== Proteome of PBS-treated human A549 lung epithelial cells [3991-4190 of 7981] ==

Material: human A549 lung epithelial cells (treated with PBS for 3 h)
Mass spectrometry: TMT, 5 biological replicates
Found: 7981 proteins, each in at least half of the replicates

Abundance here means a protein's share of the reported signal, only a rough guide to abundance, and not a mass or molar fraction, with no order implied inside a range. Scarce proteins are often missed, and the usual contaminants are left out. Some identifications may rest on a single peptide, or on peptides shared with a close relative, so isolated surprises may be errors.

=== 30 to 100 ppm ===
gene name,accession,name
0.518443714541654,0.518443714541654,
A6NN78,0.68785546875,
A6NP70,0.873537092764621,
A8K0S0,0.524058333333333,
A8K166,0.895136481577582,
A8K336,0.65826341738273,
A8K5X5,0.502866766917293,
AAAS,Q9NRG9,Aladin
AAR2,Q9Y312,Protein AAR2 homolog
ABCB7,O75027,"Iron-sulfur clusters transporter ABCB7, mitochondrial"
ADD3,Q9UEY8,Gamma-adducin
ALDH8A1,Q9H2A2,2-aminomuconic semialdehyde dehydrogenase
AMOTL1,Q8IY63,Angiomotin-like protein 1
ANP32E,Q9BTT0,Acidic leucine-rich nuclear phosphoprotein 32 family member E
ARFGEF1,Q9Y6D6,Brefeldin A-inhibited guanine nucleotide-exchange protein 1
ARHGAP5,Q13017,Rho GTPase-activating protein 5
ARID1B,Q8NFD5,AT-rich interactive domain-containing protein 1B
ARL8B,Q9NVJ2,ADP-ribosylation factor-like protein 8B
ARMC10,Q8N2F6,Armadillo repeat-containing protein 10
ARMC8,Q8IUR7,Armadillo repeat-containing protein 8
ASRGL1,Q7L266,Isoaspartyl peptidase/L-asparaginase
ATP5MG,O75964,"ATP synthase F(0) complex subunit g, mitochondrial"
B2RAE7,0.580596496308093,
B2RD16,0.813373262032086,
B4DES5,0.401732338466423,
BCL2L12,Q9HB09,Bcl-2-like protein 12
C3orf38,Q5JPI3,Uncharacterized protein C3orf38
C5orf22,Q49AR2,UPF0489 protein C5orf22
CALB2,P22676,Calretinin
CBFB,Q13951,Core-binding factor subunit beta
CDC26,Q8NHZ8,Anaphase-promoting complex subunit CDC26
CEP41,Q9BYV8,Centrosomal protein of 41 kDa
CHM,P24386,Rab proteins geranylgeranyltransferase component A 1
CMIP,Q8IY22,C-Maf-inducing protein
CNOT11,Q9UKZ1,CCR4-NOT transcription complex subunit 11
COA3,Q9Y2R0,"Cytochrome c oxidase assembly factor 3 homolog, mitochondrial"
COG5,Q9UP83,Conserved oligomeric Golgi complex subunit 5
COG8,Q96MW5,Conserved oligomeric Golgi complex subunit 8
COPS8,Q99627,COP9 signalosome complex subunit 8
COX7A2,P14406,"Cytochrome c oxidase subunit 7A2, mitochondrial"
CRAT,P43155,Carnitine O-acetyltransferase
CSRP2,Q16527,Cysteine and glycine-rich protein 2
CTBP1,Q13363,C-terminal-binding protein 1
CTPS2,Q9NRF8,CTP synthase 2
CYC1,P08574,"Cytochrome c1, heme protein, mitochondrial"
D3DXK0,0.215675287898811,
DDX49,Q9Y6V7,Probable ATP-dependent RNA helicase DDX49
DNAJC12,Q9UKB3,DnaJ homolog subfamily C member 12
E9PML2,0.95715076844913,
EIF2B5,Q13144,Translation initiation factor eIF2B subunit epsilon
EIF4G3,O43432,Eukaryotic translation initiation factor 4 gamma 3
EP300,Q09472,Histone acetyltransferase p300
EXOSC1,Q9Y3B2,Exosome complex component CSL4
FAIM,Q9NVQ4,Fas apoptotic inhibitory molecule 1
FAM162A,Q96A26,Protein FAM162A
FAM32A,Q9Y421,Protein FAM32A
FBXO4,Q9UKT5,F-box only protein 4
FERMT1,Q9BQL6,Fermitin family homolog 1
FOSL1,P15407,Fos-related antigen 1
FRMD4A,Q9P2Q2,FERM domain-containing protein 4A
FYTTD1,Q96QD9,UAP56-interacting factor
GATB,O75879,"Glutamyl-tRNA(Gln) amidotransferase subunit B, mitochondrial"
GATC,O43716,"Glutamyl-tRNA(Gln) amidotransferase subunit C, mitochondrial"
GFM2,Q969S9,"Ribosome-releasing factor 2, mitochondrial"
GLMN,Q92990,Glomulin
GLTP,Q9NZD2,Glycolipid transfer protein
GMEB2,Q9UKD1,Glucocorticoid modulatory element-binding protein 2
GNAI2,P04899,Guanine nucleotide-binding protein G(i) subunit alpha-2
GNG12,Q9UBI6,Guanine nucleotide-binding protein G(I)/G(S)/G(O) subunit gamma-12
GPAA1,O43292,GPI-anchor transamidase component GPAA1
GPALPP1,Q8IXQ4,GPALPP motifs-containing protein 1
GPX8,Q8TED1,Probable glutathione peroxidase 8
GRPEL2,Q8TAA5,"GrpE protein homolog 2, mitochondrial"
GTPBP1,O00178,GTP-binding protein 1
HAUS8,Q9BT25,HAUS augmin-like complex subunit 8
HDAC7,Q8WUI4,Histone deacetylase 7
HPGD,P15428,15-hydroxyprostaglandin dehydrogenase [NAD(+)]
hsa:64708,0.543486498450642,
hsa:93974,0.714249827467219,
hsa:9757,0.186205239314556,
IFT22,Q9H7X7,Intraflagellar transport protein 22 homolog
IFT81,Q8WYA0,Intraflagellar transport protein 81 homolog
IGF1R,P08069,Insulin-like growth factor 1 receptor
INIP,Q9NRY2,SOSS complex subunit C
INTS4,Q96HW7,Integrator complex subunit 4
INTS7,Q9NVH2,Integrator complex subunit 7
ISCA1,Q9BUE6,"Iron-sulfur cluster assembly 1 homolog, mitochondrial"
ISCA2,Q86U28,"Iron-sulfur cluster assembly 2 homolog, mitochondrial"
KCTD3,Q9Y597,BTB/POZ domain-containing protein KCTD3
KIAA0319L,Q8IZA0,Dyslexia-associated protein KIAA0319-like protein
KIF18B,Q86Y91,Kinesin-like protein KIF18B
KLHDC4,Q8TBB5,Kelch domain-containing protein 4
KMT2D,O14686,Histone-lysine N-methyltransferase 2D
LANCL1,O43813,Glutathione S-transferase LANCL1
LGMN,Q99538,Legumain
LNPK,Q9C0E8,Endoplasmic reticulum junction formation protein lunapark
LONP2,Q86WA8,"Lon protease homolog 2, peroxisomal"
LRRC57,Q8N9N7,Leucine-rich repeat-containing protein 57
LYPLAL1,Q5VWZ2,Lysophospholipase-like protein 1
LZTFL1,Q9NQ48,Leucine zipper transcription factor-like protein 1
M6PR,P20645,Cation-dependent mannose-6-phosphate receptor
MAP2K4,P45985,Dual specificity mitogen-activated protein kinase kinase 4
MAP3K2,Q9Y2U5,Mitogen-activated protein kinase kinase kinase 2
MAX,P61244,Protein max
MAZ,P56270,Myc-associated zinc finger protein
MED16,Q9Y2X0,Mediator of RNA polymerase II transcription subunit 16
METTL16,Q86W50,RNA N(6)-adenosine-methyltransferase METTL16
MICOS13,Q5XKP0,MICOS complex subunit MIC13
MIEN1,Q9BRT3,Migration and invasion enhancer 1
MKRN2,Q9H000,E3 ubiquitin-protein ligase makorin-2
MLF2,Q15773,Myeloid leukemia factor 2
MRPL16,Q9NX20,Large ribosomal subunit protein uL16m
MRPL35,Q9NZE8,Large ribosomal subunit protein bL35m
MTFR1L,Q9H019,Mitochondrial fission regulator 1-like
N4BP2,Q86UW6,NEDD4-binding protein 2
NAXD,Q8IW45,ATP-dependent (S)-NAD(P)H-hydrate dehydratase
NCS1,P62166,Neuronal calcium sensor 1
NDUFA6,P56556,NADH dehydrogenase [ubiquinone] 1 alpha subcomplex subunit 6
NEPRO,Q6NW34,Nucleolus and neural progenitor protein
NHSL3,Q9P206,NHS-like protein 3
NKIRAS2,Q9NYR9,NF-kappa-B inhibitor-interacting Ras-like protein 2
NMRAL1,Q9HBL8,NmrA-like family domain-containing protein 1
NOL9,Q5SY16,Polynucleotide 5'-hydroxyl-kinase NOL9
NOM1,Q5C9Z4,Nucleolar MIF4G domain-containing protein 1
NSMCE2,Q96MF7,E3 SUMO-protein ligase NSE2
NUDT1,P36639,Oxidized purine nucleoside triphosphate hydrolase
NUDT2,P50583,Bis(5'-nucleosyl)-tetraphosphatase [asymmetrical]
ORC1,Q13415,Origin recognition complex subunit 1
ORC5,O43913,Origin recognition complex subunit 5
PBX1,P40424,Pre-B-cell leukemia transcription factor 1
PCDH9,Q9HC56,Protocadherin-9
PGK2,P07205,Phosphoglycerate kinase 2
PHKA1,P46020,"Phosphorylase b kinase regulatory subunit alpha, skeletal muscle isoform"
PIK3C3,Q8NEB9,Phosphatidylinositol 3-kinase catalytic subunit type 3
PJA2,O43164,E3 ubiquitin-protein ligase Praja-2
PKN1,Q16512,Serine/threonine-protein kinase N1
PNO1,Q9NRX1,RNA-binding protein PNO1
POLE4,Q9NR33,DNA polymerase epsilon subunit 4
POLRMT,O00411,"DNA-directed RNA polymerase, mitochondrial"
PPM1F,P49593,Protein phosphatase 1F
PRPSAP1,Q14558,Phosphoribosyl pyrophosphate synthase-associated protein 1
PTP4A1,Q93096,Protein tyrosine phosphatase type IVA 1
PTRHD1,Q6GMV3,Putative peptidyl-tRNA hydrolase PTRHD1
PYCR3,Q53H96,Pyrroline-5-carboxylate reductase 3
QTRT1,Q9BXR0,Queuine tRNA-ribosyltransferase catalytic subunit 1
RAB3D,O95716,Ras-related protein Rab-3D
RALA,P11233,Ras-related protein Ral-A
RASSF3,Q86WH2,Ras association domain-containing protein 3
RHOA,P61586,Transforming protein RhoA
RICTOR,Q6R327,Rapamycin-insensitive companion of mTOR
RIN1,Q13671,Ras and Rab interactor 1
RING1,Q06587,E3 ubiquitin-protein ligase RING1
RNASEH2B,Q5TBB1,Ribonuclease H2 subunit B
RNF114,Q9Y508,E3 ubiquitin-protein ligase RNF114
RNF25,Q96BH1,E3 ubiquitin-protein ligase RNF25
RRAGC,Q9HB90,Ras-related GTP-binding protein C
RSL24D1,Q9UHA3,Probable ribosome biogenesis protein RLP24
SAMD4B,Q5PRF9,Protein Smaug homolog 2
SCAMP1,O15126,Secretory carrier-associated membrane protein 1
SDF2,Q99470,Stromal cell-derived factor 2
SEC24B,O95487,Protein transport protein Sec24B
SEL1L,Q9UBV2,Protein sel-1 homolog 1
SERF2,P84101,Small EDRK-rich factor 2
SERPINB8,P50452,Serpin B8
SH3BP5,O60239,SH3 domain-binding protein 5
SHB,Q15464,SH2 domain-containing adapter protein B
SLC7A5,Q01650,Large neutral amino acids transporter small subunit 1
SMYD5,Q6GMV2,Protein-lysine N-trimethyltransferase SMYD5
SNRNP27,Q8WVK2,U4/U6.U5 small nuclear ribonucleoprotein 27 kDa protein
SNUPN,O95149,Snurportin-1
SRCAP,Q6ZRS2,Helicase SRCAP
SRGAP1,Q7Z6B7,SLIT-ROBO Rho GTPase-activating protein 1
STT3B,Q8TCJ2,Dolichyl-diphosphooligosaccharide--protein glycosyltransferase subunit STT3B
STX4,Q12846,Syntaxin-4
SYNJ2BP,P57105,Synaptojanin-2-binding protein
TANK,Q92844,TRAF family member-associated NF-kappa-B activator
TARS2,Q9BW92,"Threonine--tRNA ligase, mitochondrial"
TASOR2,Q5VWN6,Protein TASOR 2
THAP11,Q96EK4,THAP domain-containing protein 11
TIMM8B,Q9Y5J9,Mitochondrial import inner membrane translocase subunit Tim8 B
TK1,P04183,"Thymidine kinase, cytosolic"
TLK2,Q86UE8,Serine/threonine-protein kinase tousled-like 2
TOR1A,O14656,Torsin-1A
TPRKB,Q9Y3C4,EKC/KEOPS complex subunit TPRKB
TRAF2,Q12933,TNF receptor-associated factor 2
TRMT112,Q9UI30,Multifunctional methyltransferase subunit TRM112-like protein
TSR3,Q9UJK0,18S rRNA aminocarboxypropyltransferase
TSSC4,Q9Y5U2,U5 small nuclear ribonucleoprotein TSSC4
TUBGCP3,Q96CW5,Gamma-tubulin complex component 3
UNC119B,A6NIH7,Protein unc-119 homolog B
VAMP7,P51809,Vesicle-associated membrane protein 7
VAMP8,Q9BV40,Vesicle-associated membrane protein 8
VASN,Q6EMK4,Vasorin
VPS37C,A5D8V6,Vacuolar protein sorting-associated protein 37C
VTI1A,Q96AJ9,Vesicle transport through interaction with t-SNAREs homolog 1A
WRAP53,Q9BUR4,Telomerase Cajal body protein 1
WWC1,Q8IX03,Protein KIBRA
ZEB1,P37275,Zinc finger E-box-binding homeobox 1
ZFAND6,Q6FIF0,AN1-type zinc finger protein 6
ZMYM2,Q9UBW7,Zinc finger MYM-type protein 2